**Acrv1 (Acrosomal protein SP-10) in Mus musculus [P50289]**

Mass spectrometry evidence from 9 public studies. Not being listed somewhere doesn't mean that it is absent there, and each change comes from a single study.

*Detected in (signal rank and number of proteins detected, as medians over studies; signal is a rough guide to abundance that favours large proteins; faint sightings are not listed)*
  sperm; #44 of 4200 (3 studies, 27 to 68)
  testis; #620 of 5500 (4 studies, 250 to 860)
  round spermatids; #670 of 6100 (2 studies, 200 to 1100)

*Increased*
  sorted male germ cells from mouse testis | round spermatids vs late diplotene spermatocytes | 1000x (n=3)

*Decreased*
  testes of adult mice | Mov10l1 conditional knockout vs littermate control | 52x (n=5)